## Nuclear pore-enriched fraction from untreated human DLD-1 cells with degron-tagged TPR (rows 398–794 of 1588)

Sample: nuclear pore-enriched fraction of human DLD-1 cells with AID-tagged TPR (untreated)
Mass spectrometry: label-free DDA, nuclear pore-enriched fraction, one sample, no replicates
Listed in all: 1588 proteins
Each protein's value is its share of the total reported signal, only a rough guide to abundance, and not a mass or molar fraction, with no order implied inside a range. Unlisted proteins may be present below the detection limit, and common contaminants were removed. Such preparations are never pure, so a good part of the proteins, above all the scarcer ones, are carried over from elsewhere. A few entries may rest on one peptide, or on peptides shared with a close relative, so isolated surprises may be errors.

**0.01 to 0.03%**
AAAS – Aladin
ACTBL2 – Beta-actin-like protein 2
ADAR – Double-stranded RNA-specific adenosine deaminase
AFDN – Afadin
AKAP2 – A-kinase anchor protein 2
AKAP9 – A-kinase anchor protein 9
ALPP – Alkaline phosphatase, placental type
ANXA2 – Annexin A2
AQR – RNA helicase aquarius
ARHGAP32 – Rho GTPase-activating protein 32
ASH2L – Set1/Ash2 histone methyltransferase complex subunit ASH2
ATRX – Transcriptional regulator ATRX
ATXN2L – Ataxin-2-like protein
BPTF – Nucleosome-remodeling factor subunit BPTF
BRD3 – Bromodomain-containing protein 3
BRD8 – Bromodomain-containing protein 8
CBX1 – Chromobox protein homolog 1
CBX8 – Chromobox protein homolog 8
CCAR1 – Cell division cycle and apoptosis regulator protein 1
CD2BP2 – CD2 antigen cytoplasmic tail-binding protein 2
CDC42BPB – Serine/threonine-protein kinase MRCK beta
CEMIP – Cell migration-inducing and hyaluronan-binding protein
CHD1 – Chromodomain-helicase-DNA-binding protein 1
CLTC – Clathrin heavy chain 1
COIL – Coilin
CPSF4 – Cleavage and polyadenylation specificity factor subunit 4
CRAT – Carnitine O-acetyltransferase
CSRP2 – Cysteine and glycine-rich protein 2
CSTF2 – Cleavage stimulation factor subunit 2
CSTF3 – Cleavage stimulation factor subunit 3
CTDSPL2 – CTD small phosphatase-like protein 2
CTNNA1 – Catenin alpha-1
CTNND1 – Catenin delta-1
CWC15 – Spliceosome-associated protein CWC15 homolog
DARS1 – Aspartate--tRNA ligase, cytoplasmic
DAZAP1 – DAZ-associated protein 1
DCAF13 – DDB1- and CUL4-associated factor 13
DCTN2 – Dynactin subunit 2
DLG1 – Disks large homolog 1
DMAP1 – DNA methyltransferase 1-associated protein 1
DNAJA1 – DnaJ homolog subfamily A member 1
DNAJA2 – DnaJ homolog subfamily A member 2
DNTTIP2 – Deoxynucleotidyltransferase terminal-interacting protein 2
DSC2 – Desmocollin-2
EDF1 – Endothelial differentiation-related factor 1
EEF1A1 – Elongation factor 1-alpha 1
EEF1G – Elongation factor 1-gamma
EIF2S3 – Eukaryotic translation initiation factor 2 subunit 3
EIF6 – Eukaryotic translation initiation factor 6
EMG1 – Ribosomal RNA small subunit methyltransferase NEP1
EML4 – Echinoderm microtubule-associated protein-like 4
EP400 – E1A-binding protein p400
EXOSC1 – Exosome complex component CSL4
EXOSC3 – Exosome complex component RRP40
EXOSC8 – Exosome complex component RRP43
FAM98A – Protein FAM98A
FNBP4 – Formin-binding protein 4
GAR1 – H/ACA ribonucleoprotein complex subunit 1
GLUD1 – Glutamate dehydrogenase 1, mitochondrial
GLYR1 – Cytokine-like nuclear factor N-PAC
GNL3 – Guanine nucleotide-binding protein-like 3
GRWD1 – Glutamate-rich WD repeat-containing protein 1
GTF3C1 – General transcription factor 3C polypeptide 1
GTF3C2 – General transcription factor 3C polypeptide 2
GTF3C5 – General transcription factor 3C polypeptide 5
HEATR1 – HEAT repeat-containing protein 1
HMGB3 – High mobility group protein B3
HSP90AA1 – Heat shock protein HSP 90-alpha
HSPA9 – Stress-70 protein, mitochondrial
HSPB1 – Heat shock protein beta-1
IARS1 – Isoleucine--tRNA ligase, cytoplasmic
ITPRID2 – Protein ITPRID2
IWS1 – Protein IWS1 homolog
KAT7 – Histone acetyltransferase KAT7
KDM1B – Lysine-specific histone demethylase 2
KDM2A – Lysine-specific demethylase 2A
KIAA1217 – Sickle tail protein homolog
KIF23 – Kinesin-like protein KIF23
KIF4A – Chromosome-associated kinesin KIF4A
KIF5B – Kinesin-1 heavy chain
KRI1 – Protein KRI1 homolog
LGALS3 – Galectin-3
LRRC59 – Leucine-rich repeat-containing protein 59
LUC7L3 – Luc7-like protein 3
LYAR – Cell growth-regulating nucleolar protein
MAP1S – Microtubule-associated protein 1S
MARK2 – Serine/threonine-protein kinase MARK2
MED12 – Mediator of RNA polymerase II transcription subunit 12
MED13 – Mediator of RNA polymerase II transcription subunit 13
MED15 – Mediator of RNA polymerase II transcription subunit 15
MED16 – Mediator of RNA polymerase II transcription subunit 16
MED17 – Mediator of RNA polymerase II transcription subunit 17
MED4 – Mediator of RNA polymerase II transcription subunit 4
MGA – MAX gene-associated protein
MIDEAS – Mitotic deacetylase-associated SANT domain protein
MORC2 – ATPase MORC2
MORF4L1 – Mortality factor 4-like protein 1
MPG – DNA-3-methyladenine glycosylase
MPHOSPH8 – M-phase phosphoprotein 8
MTA1 – Metastasis-associated protein MTA1
MTHFD2 – Bifunctional methylenetetrahydrofolate dehydrogenase/cyclohydrolase, mitochondrial
MVP – Major vault protein
MYO18A – Unconventional myosin-XVIIIa
MYO5A – Unconventional myosin-Va
MYO5B – Unconventional myosin-Vb
MYO6 – Unconventional myosin-VI
NBN – Nibrin
NCOA5 – Nuclear receptor coactivator 5
NDC1 – Nucleoporin NDC1
NHP2 – H/ACA ribonucleoprotein complex subunit 2
NKRF – NF-kappa-B-repressing factor
NPM3 – Nucleoplasmin-3
NUFIP2 – FMR1-interacting protein NUFIP2
NUP43 – Nucleoporin Nup43
NUP50 – Nuclear pore complex protein Nup50
PA2G4 – Proliferation-associated protein 2G4
PAF1 – RNA polymerase II-associated factor 1 homolog
PAXBP1 – PAX3- and PAX7-binding protein 1
PCF11 – Pre-mRNA cleavage complex 2 protein Pcf11
PHF3 – PHD finger protein 3
PHF5A – PHD finger-like domain-containing protein 5A
PIN4 – Peptidyl-prolyl cis-trans isomerase NIMA-interacting 4
PKP3 – Plakophilin-3
PLEKHA7 – Pleckstrin homology domain-containing family A member 7
PNPT1 – Polyribonucleotide nucleotidyltransferase 1, mitochondrial
POLR1B – DNA-directed RNA polymerase I subunit RPA2
POLR1C – DNA-directed RNA polymerases I and III subunit RPAC1
POLR1F – DNA-directed RNA polymerase I subunit RPA43
POLR1G – DNA-directed RNA polymerase I subunit RPA34
PPIA – Peptidyl-prolyl cis-trans isomerase A
PPIH – Peptidyl-prolyl cis-trans isomerase H
PPIL1 – Peptidyl-prolyl cis-trans isomerase-like 1
PPP1CB – Serine/threonine-protein phosphatase PP1-beta catalytic subunit
PRKAR2A – cAMP-dependent protein kinase type II-alpha regulatory subunit
PRP4K – Serine/threonine-protein kinase PRP4 homolog
PRPF3 – U4/U6 small nuclear ribonucleoprotein Prp3
PWP1 – Periodic tryptophan protein 1 homolog
QSOX1 – Sulfhydryl oxidase 1
RACGAP1 – Rac GTPase-activating protein 1
RAN – GTP-binding nuclear protein Ran
RARS1 – Arginine--tRNA ligase, cytoplasmic
RBBP5 – Retinoblastoma-binding protein 5
RBBP6 – E3 ubiquitin-protein ligase RBBP6
RBM17 – Splicing factor 45
RBM22 – Pre-mRNA-splicing factor RBM22
RBM27 – RNA-binding protein 27
RBM28 – RNA-binding protein 28
RBPJ – Recombining binding protein suppressor of hairless
RDX – Radixin
RFC1 – Replication factor C subunit 1
RFC2 – Replication factor C subunit 2
RING1 – E3 ubiquitin-protein ligase RING1
RNF2 – E3 ubiquitin-protein ligase RING2
RNF20 – E3 ubiquitin-protein ligase BRE1A
RNF40 – E3 ubiquitin-protein ligase BRE1B
RPL22 – Large ribosomal subunit protein eL22
RPS10 – Small ribosomal subunit protein eS10
RPS12 – Small ribosomal subunit protein eS12
RPS14 – Small ribosomal subunit protein uS11
RPS18 – Small ribosomal subunit protein uS13
RPS19 – Small ribosomal subunit protein eS19
RPS2 – Small ribosomal subunit protein uS5
RPS27A – Ubiquitin-ribosomal protein eS31 fusion protein
RPS5 – Small ribosomal subunit protein uS7
RSBN1 – Lysine-specific demethylase 9
RUNX2 – Runt-related transcription factor 2
SEPTIN8 – Septin-8
SF1 – Splicing factor 1
SH3BGRL2 – SH3 domain-binding glutamic acid-rich-like protein 2
SH3KBP1 – SH3 domain-containing kinase-binding protein 1
SIPA1L1 – Signal-induced proliferation-associated 1-like protein 1
SLTM – SAFB-like transcription modulator
SMC5 – Structural maintenance of chromosomes protein 5
SNRPA – U1 small nuclear ribonucleoprotein A
SRSF1 – Serine/arginine-rich splicing factor 1
SRSF9 – Serine/arginine-rich splicing factor 9
SUMO1 – Small ubiquitin-related modifier 1
SUN1 – SUN domain-containing protein 1
SUZ12 – Polycomb protein SUZ12
TAF5 – Transcription initiation factor TFIID subunit 5
TAF6 – Transcription initiation factor TFIID subunit 6
TFIP11 – Tuftelin-interacting protein 11
TMEM209 – Transmembrane protein 209
TOE1 – Target of EGR1 protein 1
TOX4 – TOX high mobility group box family member 4
TRA2B – Transformer-2 protein homolog beta
TRIM25 – E3 ubiquitin/ISG15 ligase TRIM25
TRIOBP – TRIO and F-actin-binding protein
TUBA4A – Tubulin alpha-4A chain
TUBB3 – Tubulin beta-3 chain
USP6NL – USP6 N-terminal-like protein
UTP25 – U3 small nucleolar RNA-associated protein 25 homolog
VDAC1 – Non-selective voltage-gated ion channel VDAC1
VIRMA – Protein virilizer homolog
VPS72 – Vacuolar protein sorting-associated protein 72 homolog
WDR1 – WD repeat-containing protein 1
WDR89 – WD repeat-containing protein 89
XRCC1 – DNA repair protein XRCC1
YARS2 – Tyrosine--tRNA ligase, mitochondrial
ZBTB7B – Zinc finger and BTB domain-containing protein 7B
ZC3H15 – Zinc finger CCCH domain-containing protein 15
ZC3HAV1 – Zinc finger CCCH-type antiviral protein 1
ZMYND8 – MYND-type zinc finger-containing chromatin reader ZMYND8
ZNF592 – Zinc finger protein 592

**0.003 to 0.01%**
ABI1 – Abl interactor 1
ACTR5 – Actin-related protein 5
AGR2 – Anterior gradient protein 2 homolog
AIFM1 – Apoptosis-inducing factor 1, mitochondrial
ALDH16A1 – Aldehyde dehydrogenase family 16 member A1
AP2A2 – AP-2 complex subunit alpha-2
AP2B1 – AP-2 complex subunit beta
API5 – Apoptosis inhibitor 5
APOBEC3B – DNA dC->dU-editing enzyme APOBEC-3B
ARGLU1 – Arginine and glutamate-rich protein 1
ARHGAP17 – Rho GTPase-activating protein 17
ARID2 – AT-rich interactive domain-containing protein 2
ARPC4 – Actin-related protein 2/3 complex subunit 4
ATAD2 – ATPase family AAA domain-containing protein 2
ATP5F1B – ATP synthase F(1) complex subunit beta, mitochondrial
ATXN2 – Ataxin-2
BAZ1B – Tyrosine-protein kinase BAZ1B
BMI1 – Polycomb complex protein BMI-1
BOP1 – Ribosome biogenesis protein BOP1
BUD23 – 18S rRNA (guanine-N(7))-methyltransferase
CACTIN – Splicing factor Cactin
CAST – Calpastatin
CCNK – Cyclin-K
CD55 – Complement decay-accelerating factor
CD59 – CD59 glycoprotein
CDK1 – Cyclin-dependent kinase 1
CENPF – Centromere protein F
CEP170B – Centrosomal protein of 170 kDa protein B
CFL1 – Cofilin-1
CHAF1A – Chromatin assembly factor 1 subunit A
CHAF1B – Chromatin assembly factor 1 subunit B
CHD3 – Chromodomain-helicase-DNA-binding protein 3
CHD8 – Chromodomain-helicase-DNA-binding protein 8
CIT – Citron Rho-interacting kinase
CLASRP – CLK4-associating serine/arginine rich protein
CLEC3B – Tetranectin
CLIP1 – CAP-Gly domain-containing linker protein 1
CLIP2 – CAP-Gly domain-containing linker protein 2
CLP1 – Polyribonucleotide 5'-hydroxyl-kinase Clp1
CSNK1A1 – Casein kinase I isoform alpha
CSRP1 – Cysteine and glycine-rich protein 1
CTR9 – RNA polymerase-associated protein CTR9 homolog
CWC22 – Pre-mRNA-splicing factor CWC22 homolog
CWC27 – Spliceosome-associated protein CWC27 homolog
DDOST – Dolichyl-diphosphooligosaccharide--protein glycosyltransferase 48 kDa subunit
DDX18 – ATP-dependent RNA helicase DDX18
DDX27 – Probable ATP-dependent RNA helicase DDX27
DDX3Y – ATP-dependent RNA helicase DDX3Y
DHX8 – ATP-dependent RNA helicase DHX8
EED – Polycomb protein EED
EEF1A2 – Elongation factor 1-alpha 2
EEF2 – Elongation factor 2
EIF2AK2 – Interferon-induced, double-stranded RNA-activated protein kinase
EIF2S1 – Eukaryotic translation initiation factor 2 subunit 1
ELAVL1 – ELAV-like protein 1
EPCAM – Epithelial cell adhesion molecule
ERCC2 – General transcription and DNA repair factor IIH helicase subunit XPD
ERCC3 – General transcription and DNA repair factor IIH helicase/translocase subunit XPB
EXOSC2 – Exosome complex component RRP4
EXOSC4 – Exosome complex component RRP41
EXOSC7 – Exosome complex component RRP42
EXOSC9 – Exosome complex component RRP45
EZH2 – Histone-lysine N-methyltransferase EZH2
FLII – Protein flightless-1 homolog
FLOT1 – Flotillin-1
G3BP2 – Ras GTPase-activating protein-binding protein 2
GDF15 – Growth/differentiation factor 15
GTF2F1 – General transcription factor IIF subunit 1
GTF3C3 – General transcription factor 3C polypeptide 3
HIRA – Protein HIRA
HMGN2 – Non-histone chromosomal protein HMG-17
HSD17B8 – (3R)-3-hydroxyacyl-CoA dehydrogenase
HSP90AB1 – Heat shock protein HSP 90-beta
HSPA14 – Heat shock 70 kDa protein 14
ING5 – Inhibitor of growth protein 5
ISY1 – Pre-mRNA-splicing factor ISY1 homolog
KARS1 – Lysine--tRNA ligase
KLF5 – Krueppel-like factor 5
LRRC47 – Leucine-rich repeat-containing protein 47
MAK16 – Protein MAK16 homolog
MARS1 – Methionine--tRNA ligase, cytoplasmic
MATR3 – Matrin-3
MBD3 – Methyl-CpG-binding domain protein 3
MDC1 – Mediator of DNA damage checkpoint protein 1
MEAF6 – Chromatin modification-related protein MEAF6
MED23 – Mediator of RNA polymerase II transcription subunit 23
MEN1 – Menin
MIOS – GATOR2 complex protein MIOS
MLF2 – Myeloid leukemia factor 2
MRGBP – MRG/MORF4L-binding protein
MRTO4 – mRNA turnover protein 4 homolog
MTA3 – Metastasis-associated protein MTA3
MTDH – Protein LYRIC
MTUS1 – Microtubule-associated tumor suppressor 1
MYBBP1A – Myb-binding protein 1A
NELFE – Negative elongation factor E
NHERF2 – Na(+)/H(+) exchange regulatory cofactor NHE-RF2
NIPBL – Nipped-B-like protein
NOL10 – Nucleolar protein 10
NOL7 – U3 small nucleolar RNA-associated protein NOL7
NOL8 – Nucleolar protein 8
NOSIP – Nitric oxide synthase-interacting protein
NSD3 – Histone-lysine N-methyltransferase NSD3
NSMCE2 – E3 SUMO-protein ligase NSE2
NSMCE4A – Non-structural maintenance of chromosomes element 4 homolog A
NUMA1 – Nuclear mitotic apparatus protein 1
NUP85 – Nuclear pore complex protein Nup85
OCLN – Occludin
ORC2 – Origin recognition complex subunit 2
PAFAH1B1 – Platelet-activating factor acetylhydrolase IB subunit beta
PAK4 – Serine/threonine-protein kinase PAK 4
PCLAF – PCNA-associated factor
PDLIM2 – PDZ and LIM domain protein 2
PHC3 – Polyhomeotic-like protein 3
PHF6 – PHD finger protein 6
PINX1 – PIN2/TERF1-interacting telomerase inhibitor 1
PLEKHA5 – Pleckstrin homology domain-containing family A member 5
PLK1 – Serine/threonine-protein kinase PLK1
PLS1 – Plastin-1
POP1 – Ribonucleases P/MRP protein subunit POP1
PPIL2 – RING-type E3 ubiquitin-protein ligase PPIL2
PPIL4 – Peptidyl-prolyl cis-trans isomerase-like 4
PPP1CA – Serine/threonine-protein phosphatase PP1-alpha catalytic subunit
PPWD1 – Peptidylprolyl isomerase domain and WD repeat-containing protein 1
PQBP1 – Polyglutamine-binding protein 1
PTPN13 – Tyrosine-protein phosphatase non-receptor type 13
PYCR1 – Pyrroline-5-carboxylate reductase 1, mitochondrial
RAD23B – UV excision repair protein RAD23 homolog B
RAI14 – Ankycorbin
RBM15B – Putative RNA-binding protein 15B
RBM26 – RNA-binding protein 26
RBM3 – RNA-binding protein 3
RBM33 – RNA-binding protein 33
RFC4 – Replication factor C subunit 4
RPA1 – Replication protein A 70 kDa DNA-binding subunit
RPL10A – Large ribosomal subunit protein uL1
RPL12 – Large ribosomal subunit protein uL11
RPL9 – Large ribosomal subunit protein uL6
RPLP1 – Large ribosomal subunit protein P1
RPLP2 – Large ribosomal subunit protein P2
RPN1 – Dolichyl-diphosphooligosaccharide--protein glycosyltransferase subunit 1
RPS15 – Small ribosomal subunit protein uS19
RPS21 – Small ribosomal subunit protein eS21
RPS28 – Small ribosomal subunit protein eS28
RPS3 – Small ribosomal subunit protein uS3
RPS4X – Small ribosomal subunit protein eS4, X isoform
RPS9 – Small ribosomal subunit protein uS4
RRP8 – Ribosomal RNA-processing protein 8
RSF1 – Remodeling and spacing factor 1
RSL1D1 – Ribosomal L1 domain-containing protein 1
RSRC2 – Arginine/serine-rich coiled-coil protein 2
RYBP – RING1 and YY1-binding protein
SEPTIN6 – Septin-6
SETD1A – Histone-lysine N-methyltransferase SETD1A
SF3B4 – Splicing factor 3B subunit 4
SKIC8 – Superkiller complex protein 8
SKP1 – S-phase kinase-associated protein 1
SLC2A1 – Solute carrier family 2, facilitated glucose transporter member 1
SMARCA2 – SWI/SNF-related matrix-associated actin-dependent regulator of chromatin subfamily A member 2
SMARCB1 – SWI/SNF-related matrix-associated actin-dependent regulator of chromatin subfamily B member 1
SMNDC1 – Survival of motor neuron-related-splicing factor 30
SNRNP27 – U4/U6.U5 small nuclear ribonucleoprotein 27 kDa protein
SNRPB2 – U2 small nuclear ribonucleoprotein B''
SNRPD3 – Small nuclear ribonucleoprotein Sm D3
SPOUT1 – 28S rRNA (uridine-N(3))-methyltransferase
SPTY2D1 – Protein SPT2 homolog
SRBD1 – S1 RNA-binding domain-containing protein 1
SREK1 – Splicing regulatory glutamine/lysine-rich protein 1
SRSF2 – Serine/arginine-rich splicing factor 2
SRSF5 – Serine/arginine-rich splicing factor 5
STAG1 – Cohesin subunit SA-1
STAU1 – Double-stranded RNA-binding protein Staufen homolog 1
STEEP1 – STING ER exit protein
SUMO2 – Small ubiquitin-related modifier 2
TAF4 – Transcription initiation factor TFIID subunit 4
TASOR – Protein TASOR
TENT4B – Terminal nucleotidyltransferase 4B
TFCP2 – Alpha-globin transcription factor CP2
THYN1 – Thymocyte nuclear protein 1
TRA2A – Transformer-2 protein homolog alpha
TRRAP – Transformation/transcription domain-associated protein
TUBB6 – Tubulin beta-6 chain
TWF1 – Twinfilin-1
TXLNA – Alpha-taxilin
UBAP2L – Ubiquitin-associated protein 2-like
UBP1 – Upstream-binding protein 1
VCP – Transitional endoplasmic reticulum ATPase
VDAC2 – Non-selective voltage-gated ion channel VDAC2
VRK2 – Serine/threonine-protein kinase VRK2
YTHDF2 – YTH domain-containing family protein 2
ZC3H13 – Zinc finger CCCH domain-containing protein 13
ZC3H18 – Zinc finger CCCH domain-containing protein 18
ZMYM2 – Zinc finger MYM-type protein 2